RHOG (Ras homolog family member G) in Bos taurus [Q1RMI2]

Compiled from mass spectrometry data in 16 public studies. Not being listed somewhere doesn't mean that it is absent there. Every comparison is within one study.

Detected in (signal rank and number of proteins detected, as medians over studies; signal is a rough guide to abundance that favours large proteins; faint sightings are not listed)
- granulosa cells [no. 1400 of 4100 (1 study)]
- arcuate nucleus [no. 1500 of 4300 (1 study)]
- MDBK cells (Bos taurus with Caprine alphaherpesvirus 1) [no. 1300 of 3100 (1 study)]
- MDBK cells [no. 1300 of 3100 (1 study)]
- corpus luteum [no. 1000 of 1700 (1 study)]
- kidney [no. 1900 of 5200 (1 study)]
- rumen epithelium [no. 1500 of 3000 (1 study)]
- testis [no. 1800 of 4400 (1 study)]
- anterior pituitary [no. 1800 of 3800 (1 study)]
- submandibular gland [no. 2100 of 3100 (1 study)]
- myoblasts [no. 2900 of 4800 (1 study)]

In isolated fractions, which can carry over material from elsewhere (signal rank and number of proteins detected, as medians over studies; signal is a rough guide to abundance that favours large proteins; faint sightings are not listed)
- seminal plasma, extracellular vesicles [no. 130 of 1800 (1 study)]
- uterine fluid, extracellular vesicles [no. 160 of 2100 (1 study)]
- BL20 cells, extracellular vesicles (Bos taurus with Theileria annulata) [no. 140 of 810 (1 study)]
- rod outer segments, membranes [no. 400 of 2900 (1 study)]
- lens cortex, insoluble fraction [no. 340 of 1200 (1 study)]
- heart, mitochondria [no. 580 of 3500 (1 study)]

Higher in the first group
- conventional differentiation medium vs undifferentiated myoblasts in myoblast medium — primary bovine myoblast lines derived from skeletal muscle and expanded in culture — 1.5× (n=2)

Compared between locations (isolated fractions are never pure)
- outer cortex region 1 vs outer cortex region 2 — insoluble fraction of lens cortex fiber cells from bovine lenses — 2× lower (n=4)
- outer cortex region 2 vs inner cortex — insoluble fraction of lens cortex fiber cells from bovine lenses — 4.2× higher (n=4)